Title: Citrate hydro-lyase (Irp-1A), Drosophila melanogaster

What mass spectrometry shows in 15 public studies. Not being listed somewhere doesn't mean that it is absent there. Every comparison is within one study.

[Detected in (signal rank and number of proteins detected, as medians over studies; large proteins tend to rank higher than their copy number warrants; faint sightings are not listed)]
* larva	no. 940 of 5100 (2 studies, 200 to 1700)
* testis	no. 1000 of 5700 (1 study)
* S2R+ cells	no. 1100 of 4200 (1 study)
* prepupa	no. 1500 of 6900 (1 study)
* midgut	no. 710 of 1400 (3 studies, 420 to 860)
* head	no. 1700 of 5300 (3 studies, 1300 to 2100)
* whole body	no. 1500 of 3100 (3 studies, 430 to 1900)

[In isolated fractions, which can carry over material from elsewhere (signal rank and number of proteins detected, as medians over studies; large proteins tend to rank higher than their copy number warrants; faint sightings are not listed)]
* L2-4 cells, cytoplasm	no. 840 of 3300 (1 study)

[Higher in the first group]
* dissected guts of adult male Drosophila melanogaster | P. entomophila infection (6 h) vs uninfected | 1.7-fold (n=5)
* dissected guts of adult male Drosophila melanogaster | P. entomophila infection (16 h) vs uninfected | 1.8-fold (n=5)
* dissected guts of adult female Drosophila melanogaster | P. entomophila infection (16 h) vs uninfected | 2-fold (n=5)

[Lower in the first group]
* whole Drosophila melanogaster flies | germ-free vs conventionally reared | 1.7-fold (n=3)

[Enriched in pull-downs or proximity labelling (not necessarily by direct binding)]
* oligo-dT polyA+ RNA pull-downs from Drosophila S2 cells | UV crosslinked vs non-crosslinked | 6.1-fold (n=3)